## Plasmodium falciparum PF3D7_1412700 – AAA family ATPase, putative

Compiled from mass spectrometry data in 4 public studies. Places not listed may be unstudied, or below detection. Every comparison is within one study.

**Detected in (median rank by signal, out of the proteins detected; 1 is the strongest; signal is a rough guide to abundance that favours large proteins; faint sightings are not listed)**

• asexual blood stage (Plasmodium falciparum with Homo sapiens)	no. 1400 of 5900 (1 study)
• cultured cells	no. 1500 of 3800 (2 studies, 1500 to 1600)
• gametocytes	no. 1800 of 4300 (1 study)
• stage V gametocytes	no. 1400 of 2300 (1 study)